## Bacteroides thetaiotaomicron BT_2806 – SusD homolog [Q8A3Z8]

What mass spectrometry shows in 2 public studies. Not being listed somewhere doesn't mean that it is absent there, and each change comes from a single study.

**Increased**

  yeast protein vs glucose as sole carbon source — Bacteroides thetaiotaomicron VPI-5482 cultures in minimal medium — quantified only in Yeast protein (n=3)
  rokA (glucokinase) deletion vs wild type — whole cells of Bacteroides thetaiotaomicron VPI-5482 — 4.6× (n=5)
  ppGpp0 in rokA deletion vs rokA deletion alone — whole cells of Bacteroides thetaiotaomicron VPI-5482 — 1.9× (n=5)
  rokA deletion in ppGpp0 background vs ppGpp0 alone — whole cells of Bacteroides thetaiotaomicron VPI-5482 — 8.7× (n=6)